**At4g17470 (Alpha/beta-Hydrolases superfamily protein) in Arabidopsis thaliana**

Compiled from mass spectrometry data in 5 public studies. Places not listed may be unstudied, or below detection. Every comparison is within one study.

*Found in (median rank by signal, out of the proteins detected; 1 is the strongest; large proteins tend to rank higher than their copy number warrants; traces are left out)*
leaf epidermis: no. 700 of 3700 (1 study)
leaf epidermis (Arabidopsis thaliana with Fusarium graminearum): no. 1000 of 3600 (1 study)
seedling: no. 2800 of 5700 (2 studies, 2700 to 2800)
whole plant: no. 2800 of 4600 (1 study)

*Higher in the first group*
24 h white light vs 0 h (etiolated) — whole seedlings of Arabidopsis thaliana Col-0 grown 3 days in the dark — 1.6-fold (n=3)
snap33-1 mutant vs wild type — 12-day-old Arabidopsis thaliana seedlings — 12-fold (n=3)